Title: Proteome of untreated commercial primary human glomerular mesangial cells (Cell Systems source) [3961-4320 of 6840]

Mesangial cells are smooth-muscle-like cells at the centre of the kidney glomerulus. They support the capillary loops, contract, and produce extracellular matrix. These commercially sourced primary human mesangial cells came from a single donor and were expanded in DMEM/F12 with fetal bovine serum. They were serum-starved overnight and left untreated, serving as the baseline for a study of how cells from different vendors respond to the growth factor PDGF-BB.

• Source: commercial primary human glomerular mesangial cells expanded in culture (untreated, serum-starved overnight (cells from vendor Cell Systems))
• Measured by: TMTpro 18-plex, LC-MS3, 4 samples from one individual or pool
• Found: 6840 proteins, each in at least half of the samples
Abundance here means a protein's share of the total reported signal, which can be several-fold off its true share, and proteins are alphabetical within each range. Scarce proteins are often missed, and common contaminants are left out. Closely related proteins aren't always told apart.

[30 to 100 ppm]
ABCB1 (ATP-dependent translocase ABCB1); ABHD4 ((Lyso)-N-acylphosphatidylethanolamine lipase); ABI2 (Abl interactor 2); ABLIM1 (Actin-binding LIM protein 1); ACOT8 (Acyl-coenzyme A thioesterase 8); ACSS2 (Acetyl-coenzyme A synthetase, cytoplasmic); ADI1 (Acireductone dioxygenase); ADO (2-aminoethanethiol dioxygenase); AFG2B (ATPase family gene 2 protein homolog B); ALG2 (Alpha-1,3/1,6-mannosyltransferase ALG2); ALG5 (Dolichyl-phosphate beta-glucosyltransferase); AMPD3 (AMP deaminase 3).
ANK1 (Ankyrin-1); ANKRD44 (Serine/threonine-protein phosphatase 6 regulatory ankyrin repeat subunit B); ANKRD50 (Ankyrin repeat domain-containing protein 50); AP4S1 (AP-4 complex subunit sigma-1); APBB2 (Amyloid beta precursor protein binding family B member 2); APOBEC3C (DNA dC->dU-editing enzyme APOBEC-3C); ARAF (Serine/threonine-protein kinase A-Raf); ARHGEF11 (Rho guanine nucleotide exchange factor 11); ARID5B (AT-rich interactive domain-containing protein 5B); ARL1 (ADP-ribosylation factor-like protein 1); ARL8A (ADP-ribosylation factor-like protein 8A); ATP5PF (ATP synthase peripheral stalk subunit F6, mitochondrial).
ATP6V1G1 (V-type proton ATPase subunit G 1); ATRN (Attractin); AVL9 (Late secretory pathway protein AVL9 homolog); AZI2 (5-azacytidine-induced protein 2); B4GALT4 (Beta-1,4-galactosyltransferase 4); BABAM1 (BRISC and BRCA1-A complex member 1); BAP1 (Ubiquitin carboxyl-terminal hydrolase BAP1); BCAR3 (Breast cancer anti-estrogen resistance protein 3); BCKDHA (2-oxoisovalerate dehydrogenase subunit alpha, mitochondrial); BLOC1S1 (Biogenesis of lysosome-related organelles complex 1 subunit 1); BPGM (Bisphosphoglycerate mutase); C11orf54 (Ester hydrolase C11orf54).
C4A (Complement C4-A); CACHD1 (VWFA and cache domain-containing protein 1); CAND2 (Cullin-associated NEDD8-dissociated protein 2); CASKIN2 (Caskin-2); CASP2 (Caspase-2); CASP7 (Caspase-7); CASP8 (Caspase-8); CCDC186 (Coiled-coil domain-containing protein 186); CCNT1 (Cyclin-T1); CD99 (CD99 antigen); CDC123 (Translation initiation factor eIF2 assembly protein); CDK4 (Cyclin-dependent kinase 4).
CDR2L (Cerebellar degeneration-related protein 2-like); CENPC (Centromere protein C); CENPE (Centromere-associated protein E); CGAS (Cyclic GMP-AMP synthase); CLCN7 (H(+)/Cl(-) exchange transporter 7); CLEC16A (Protein CLEC16A); CLIC3 (Chloride intracellular channel protein 3); CMSS1 (Protein CMSS1); CNPY4 (Protein canopy homolog 4); COPS7B (COP9 signalosome complex subunit 7b); COX19 (Cytochrome c oxidase assembly protein COX19); CRIP2 (Cysteine-rich protein 2).
CROT (Peroxisomal carnitine O-octanoyltransferase); CSTF2T (Cleavage stimulation factor subunit 2 tau variant); CTDSP1 (Carboxy-terminal domain RNA polymerase II polypeptide A small phosphatase 1); CUEDC2 (CUE domain-containing protein 2); CUX1 (Homeobox protein cut-like 1); CXorf38 (Uncharacterized protein CXorf38); CYB5R4 (Cytochrome b5 reductase 4); CYBC1 (Cytochrome b-245 chaperone 1); DCTN6 (Dynactin subunit 6); DCUN1D5 (DCN1-like protein 5); DDX28 (Probable ATP-dependent RNA helicase DDX28); DDX39A (ATP-dependent RNA helicase DDX39A).
DDX41 (Probable ATP-dependent RNA helicase DDX41); DDX54 (ATP-dependent RNA helicase DDX54); DDX56 (Probable ATP-dependent RNA helicase DDX56); DDX60 (Probable ATP-dependent RNA helicase DDX60); DENND4A (C-myc promoter-binding protein); DES (Desmin); DHPS (Deoxyhypusine synthase); DHRS7 (Dehydrogenase/reductase SDR family member 7); DHX37 (Probable ATP-dependent RNA helicase DHX37); DHX8 (ATP-dependent RNA helicase DHX8); DMAP1 (DNA methyltransferase 1-associated protein 1); DMD (Dystrophin).
DNAJC1 (DnaJ homolog subfamily C member 1); DNAJC17 (DnaJ homolog subfamily C member 17); DPAGT1 (UDP-N-acetylglucosamine--dolichyl-phosphate N-acetylglucosaminephosphotransferase); DPH5 (Diphthine methyl ester synthase); DSE (Dermatan-sulfate epimerase); DTNBP1 (Dysbindin); DVL3 (Segment polarity protein dishevelled homolog DVL-3); DYM (Dymeclin); ECSIT (Evolutionarily conserved signaling intermediate in Toll pathway, mitochondrial); EDIL3 (EGF-like repeat and discoidin I-like domain-containing protein 3); EHMT1 (Histone-lysine N-methyltransferase EHMT1); ELOVL5 (Very long chain fatty acid elongase 5).
EMC2 (ER membrane protein complex subunit 2); ENDOG (Endonuclease G, mitochondrial); ENO2 (Gamma-enolase); EP400 (E1A-binding protein p400); EPHA4 (Ephrin type-A receptor 4); ERBB2 (Receptor tyrosine-protein kinase erbB-2); EVL (Ena/VASP-like protein); EXOSC4 (Exosome complex component RRP41); FAIM (Fas apoptotic inhibitory molecule 1); FAM118B (Protein FAM118B); FAM210B (Protein FAM210B, mitochondrial); FAM91A1 (Protein FAM91A1).
FAM98A (Protein FAM98A); FAT4 (Protocadherin Fat 4); FDX1 (Adrenodoxin, mitochondrial); FGGY (FGGY carbohydrate kinase domain-containing protein); FRG1 (Protein FRG1); FRMD8 (FERM domain-containing protein 8); FRY (Protein furry homolog); FXN (Frataxin, mitochondrial); GATB (Glutamyl-tRNA(Gln) amidotransferase subunit B, mitochondrial); GGA3 (ADP-ribosylation factor-binding protein GGA3); GIT1 (ARF GTPase-activating protein GIT1); GPC6 (Glypican-6).
GSDMD (Gasdermin-D); GSTM4 (Glutathione S-transferase Mu 4); GTPBP2 (GTP-binding protein 2); GTPBP6 (Putative GTP-binding protein 6); HCFC2 (Host cell factor 2); HECTD3 (E3 ubiquitin-protein ligase HECTD3); HIBADH (3-hydroxyisobutyrate dehydrogenase, mitochondrial); HIC1 (Hypermethylated in cancer 1 protein); HMG20B (SWI/SNF-related matrix-associated actin-dependent regulator of chromatin subfamily E member 1-related); HNMT (Histamine N-methyltransferase); HOXA10 (Homeobox protein Hox-A10); HPS5 (BLOC-2 complex member HPS5).
HS1BP3 (HCLS1-binding protein 3); ICMT (Protein-S-isoprenylcysteine O-methyltransferase); IDI1 (Isopentenyl-diphosphate Delta-isomerase 1); IFT172 (Intraflagellar transport protein 172 homolog); IGF1R (Insulin-like growth factor 1 receptor); IGFBP6 (Insulin-like growth factor-binding protein 6); IGSF8 (Immunoglobulin superfamily member 8); INPP4B (Inositol polyphosphate 4-phosphatase type II); INTS10 (Integrator complex subunit 10); INTS7 (Integrator complex subunit 7); IQSEC1 (IQ motif and SEC7 domain-containing protein 1); ITGA11 (Integrin alpha-11).
IWS1 (Protein IWS1 homolog); JMJD1C (Probable JmjC domain-containing histone demethylation protein 2C); KCT2 (Keratinocyte-associated transmembrane protein 2); KIAA0319L (Dyslexia-associated protein KIAA0319-like protein); KIAA0930 (Uncharacterized protein KIAA0930); KIAA1191 (Putative monooxygenase p33MONOX); KIAA1217 (Sickle tail protein homolog); KLHL22 (Kelch-like protein 22); KPTN (KICSTOR complex protein kaptin); LIMD1 (LIM domain-containing protein 1); LIMK1 (LIM domain kinase 1); LIN7A (Protein lin-7 homolog A).
LMBRD2 (G-protein coupled receptor-associated protein LMBRD2); LTBP2 (Latent-transforming growth factor beta-binding protein 2); LTBR (Tumor necrosis factor receptor superfamily member 3); LUC7L (Putative RNA-binding protein Luc7-like 1); MAN1A2 (Mannosyl-oligosaccharide 1,2-alpha-mannosidase IB); MAP1LC3A (Microtubule-associated protein 1 light chain 3 alpha); MAP2 (Microtubule-associated protein 2); MAP2K6 (Dual specificity mitogen-activated protein kinase kinase 6); MAPKAP1 (Target of rapamycin complex 2 subunit MAPKAP1); MARF1 (Meiosis regulator and mRNA stability factor 1); MED24 (Mediator of RNA polymerase II transcription subunit 24); MED27 (Mediator of RNA polymerase II transcription subunit 27).
METTL13 (eEF1A lysine and N-terminal methyltransferase); METTL16 (RNA N(6)-adenosine-methyltransferase METTL16); MFAP1 (Microfibrillar-associated protein 1); MGLL (Monoglyceride lipase); MIB2 (E3 ubiquitin-protein ligase MIB2); MIF (Macrophage migration inhibitory factor); MINPP1 (Multiple inositol polyphosphate phosphatase 1); MMAB (Corrinoid adenosyltransferase MMAB); MON1B (Vacuolar fusion protein MON1 homolog B); MORF4L1 (Mortality factor 4-like protein 1); MRPL2 (Large ribosomal subunit protein uL2m); MRPL28 (Large ribosomal subunit protein bL28m).
MRPL44 (Large ribosomal subunit protein mL44); MRPL46 (Large ribosomal subunit protein mL46); MRPS23 (Small ribosomal subunit protein mS23); MRPS35 (Small ribosomal subunit protein mS35); MRTFB (Myocardin-related transcription factor B); MXRA7 (Matrix-remodeling-associated protein 7); NAA40 (N-alpha-acetyltransferase 40); NBEAL1 (Neurobeachin-like protein 1); NCOR1 (Nuclear receptor corepressor 1); NDUFA13 (NADH dehydrogenase [ubiquinone] 1 alpha subcomplex subunit 13); NDUFB6 (NADH dehydrogenase [ubiquinone] 1 beta subcomplex subunit 6); NDUFS3 (NADH dehydrogenase [ubiquinone] iron-sulfur protein 3, mitochondrial).
NEDD4L (E3 ubiquitin-protein ligase NEDD4-like); NEMP1 (Nuclear envelope integral membrane protein 1); NEPRO (Nucleolus and neural progenitor protein); NFRKB (Nuclear factor related to kappa-B-binding protein); NFX1 (Transcriptional repressor NF-X1); NIPBL (Nipped-B-like protein); NLRX1 (NLR family member X1); NOL9 (Polynucleotide 5'-hydroxyl-kinase NOL9); NOP53 (Ribosome biogenesis protein NOP53); NOTCH1 (Neurogenic locus notch homolog protein 1); NR2F6 (Nuclear receptor subfamily 2 group F member 6); NSA2 (Ribosome biogenesis protein NSA2 homolog).
NSMCE3 (Non-structural maintenance of chromosomes element 3 homolog); NSUN5 (28S rRNA (cytosine-C(5))-methyltransferase); NUDT3 (Diphosphoinositol polyphosphate phosphohydrolase 1); NUP58 (Nucleoporin p58/p45); ORC2 (Origin recognition complex subunit 2); OSBPL11 (Oxysterol-binding protein-related protein 11); OSGEP (tRNA N6-adenosine threonylcarbamoyltransferase); OSMR (Oncostatin-M-specific receptor subunit beta); OTUD7B (OTU domain-containing protein 7B); OVCA2 (Esterase OVCA2); PAIP2 (Polyadenylate-binding protein-interacting protein 2); PALS1 (Protein PALS1).
PAMR1 (Inactive serine protease PAMR1); PAPOLG (Poly(A) polymerase gamma); PAPPA (Pappalysin-1); PARP9 (Protein mono-ADP-ribosyltransferase PARP9); PARVB (Beta-parvin); PAXIP1 (PAX-interacting protein 1); PBLD (Phenazine biosynthesis-like domain-containing protein); PDZD11 (PDZ domain-containing protein 11); PEAR1 (Platelet endothelial aggregation receptor 1); PEX1 (Peroxisomal ATPase PEX1); PEX13 (Peroxisomal membrane protein PEX13); PFKFB3 (6-phosphofructo-2-kinase/fructose-2,6-bisphosphatase 3).
PHKA2 (Phosphorylase b kinase regulatory subunit alpha, liver isoform); PIGK (GPI-anchor transamidase); PIK3R2 (Phosphatidylinositol 3-kinase regulatory subunit beta); PLEKHA6 (Pleckstrin homology domain-containing family A member 6); PLGRKT (Plasminogen receptor (KT)); PMM1 (Phosphomannomutase 1); PMVK (Phosphomevalonate kinase); POGLUT1 (Protein O-glucosyltransferase 1); POLR2E (DNA-directed RNA polymerases I, II, and III subunit RPABC1); POLR2G (DNA-directed RNA polymerase II subunit RPB7); PPM1F (Protein phosphatase 1F); PPP1R2 (Protein phosphatase inhibitor 2).
PPP2CB (Serine/threonine-protein phosphatase 2A catalytic subunit beta isoform); PPP2R3A (Serine/threonine-protein phosphatase 2A regulatory subunit B'' subunit alpha); PPP2R5E (Serine/threonine-protein phosphatase 2A 56 kDa regulatory subunit epsilon isoform); PPP3CB (Serine/threonine-protein phosphatase 2B catalytic subunit beta isoform); PPP4C (Serine/threonine-protein phosphatase 4 catalytic subunit); PPP4R3A (Serine/threonine-protein phosphatase 4 regulatory subunit 3A); PPT1 (Palmitoyl-protein thioesterase 1); PRAG1 (Inactive tyrosine-protein kinase PRAG1); PRCC (Proline-rich protein PRCC); PRKAB2 (5'-AMP-activated protein kinase subunit beta-2); PRKAR1B (cAMP-dependent protein kinase type I-beta regulatory subunit); PRKCI (Protein kinase C iota type).
PRNP (Major prion protein); PSIP1 (PC4 and SFRS1-interacting protein); PTAR1 (Protein prenyltransferase alpha subunit repeat-containing protein 1); PTRH2 (Peptidyl-tRNA hydrolase 2, mitochondrial); PUDP (Pseudouridine-5'-phosphatase); PYCARD (Apoptosis-associated speck-like protein containing a CARD); RAB27A (Ras-related protein Rab-27A); RAB29 (Ras-related protein Rab-7L1); RAB5A (Ras-related protein Rab-5A); RACGAP1 (Rac GTPase-activating protein 1); RANBP9 (Ran-binding protein 9); RBMS3 (RNA-binding motif, single-stranded-interacting protein 3).
RCL1 (RNA 3'-terminal phosphate cyclase-like protein); RDH10 (Retinol dehydrogenase 10); RDH14 (Retinol dehydrogenase 14); RECQL5 (ATP-dependent DNA helicase Q5); REEP3 (Receptor expression-enhancing protein 3); RHBDF1 (Inactive rhomboid protein 1); RIOK2 (Serine/threonine-protein kinase RIO2); RNASEH2B (Ribonuclease H2 subunit B); RNGTT (mRNA-capping enzyme); ROBO1 (Roundabout homolog 1); RPL22 (Large ribosomal subunit protein eL22); RPP30 (Ribonuclease P protein subunit p30).
RPS27 (Small ribosomal subunit protein eS27); RRP8 (Ribosomal RNA-processing protein 8); SCAMP2 (Secretory carrier-associated membrane protein 2); SCUBE3 (Signal peptide, CUB and EGF-like domain-containing protein 3); SDC2 (Syndecan-2); SDHB (Succinate dehydrogenase [ubiquinone] iron-sulfur subunit, mitochondrial); SEMA7A (Semaphorin-7A); SEPTIN6 (Septin-6); SF3B6 (Splicing factor 3B subunit 6); SGTB (Small glutamine-rich tetratricopeptide repeat-containing protein beta); SHTN1 (Shootin-1); SLC12A7 (Solute carrier family 12 member 7).
SLC16A7 (Monocarboxylate transporter 2); SLC25A15 (Mitochondrial ornithine transporter 1); SLX9 (Ribosome biogenesis protein SLX9 homolog); SMAP (Small acidic protein); SMARCE1 (SWI/SNF-related matrix-associated actin-dependent regulator of chromatin subfamily E member 1); SMG7 (Nonsense-mediated mRNA decay factor SMG7); SMYD5 (Protein-lysine N-trimethyltransferase SMYD5); SNUPN (Snurportin-1); SNX33 (Sorting nexin-33); SP3 (Transcription factor Sp3); SPRYD7 (SPRY domain-containing protein 7); SQSTM1 (Sequestosome-1).
SRSF4 (Serine/arginine-rich splicing factor 4); ST7 (Suppressor of tumorigenicity 7 protein); STING1 (Stimulator of interferon genes protein); STRN3 (Striatin-3); STS (Steryl-sulfatase); SUMO1 (Small ubiquitin-related modifier 1); SUPT4H1 (Transcription elongation factor SPT4); SUPV3L1 (ATP-dependent RNA helicase SUPV3L1, mitochondrial); SYNJ2BP (Synaptojanin-2-binding protein); TAF6L (TAF6-like RNA polymerase II p300/CBP-associated factor-associated factor 65 kDa subunit 6L); TAF9B (Transcription initiation factor TFIID subunit 9B); TANGO6 (Transport and Golgi organization protein 6 homolog).
TANK (TRAF family member-associated NF-kappa-B activator); TBC1D20 (TBC1 domain family member 20); TBC1D7 (TBC1 domain family member 7); TERF2 (Telomeric repeat-binding factor 2); TGS1 (Trimethylguanosine synthase); THEM6 (Protein THEM6); TIMM10 (Mitochondrial import inner membrane translocase subunit Tim10); TIMMDC1 (Complex I assembly factor TIMMDC1, mitochondrial); TIMP2 (Metalloproteinase inhibitor 2); TJAP1 (Tight junction-associated protein 1); TM9SF1 (Transmembrane 9 superfamily member 1); TMCO3 (Transmembrane and coiled-coil domain-containing protein 3).
TMED3 (Transmembrane emp24 domain-containing protein 3); TMLHE (Trimethyllysine dioxygenase, mitochondrial); TMX2 (Thioredoxin-related transmembrane protein 2); TNFRSF12A (Tumor necrosis factor receptor superfamily member 12A); TNPO2 (Transportin-2); TOM1 (Target of Myb1 membrane trafficking protein); TOMM5 (Mitochondrial import receptor subunit TOM5 homolog); TOR1B (Torsin-1B); TOR3A (Torsin-3A); TP53BP2 (Apoptosis-stimulating of p53 protein 2); TRAM2 (Translocating chain-associated membrane protein 2); TSC22D4 (TSC22 domain family protein 4).
TSR2 (Pre-rRNA-processing protein TSR2 homolog); TTC5 (Tetratricopeptide repeat protein 5); TTI1 (TELO2-interacting protein 1 homolog); TTPAL (Alpha-tocopherol transfer protein-like); TUT7 (Terminal uridylyltransferase 7); UNK (RING finger protein unkempt homolog); URGCP (Up-regulator of cell proliferation); UROD (Uroporphyrinogen decarboxylase); VAMP4 (Vesicle-associated membrane protein 4); VCAN (Versican core protein); VMA12 (Vacuolar ATPase assembly protein VMA12); VPS52 (Vacuolar protein sorting-associated protein 52 homolog).
VSIR (V-type immunoglobulin domain-containing suppressor of T-cell activation); VTI1A (Vesicle transport through interaction with t-SNAREs homolog 1A); WASHC3 (WASH complex subunit 3); WDR18 (WD repeat-containing protein 18); WWC3 (Protein WWC3); XAB2 (Pre-mRNA-splicing factor SYF1); YES1 (Tyrosine-protein kinase Yes); YTHDF2 (YTH domain-containing family protein 2); ZER1 (Protein zer-1 homolog); ZFPL1 (Zinc finger protein-like 1); ZMIZ1 (Zinc finger MIZ domain-containing protein 1); ZNF618 (Zinc finger protein 618).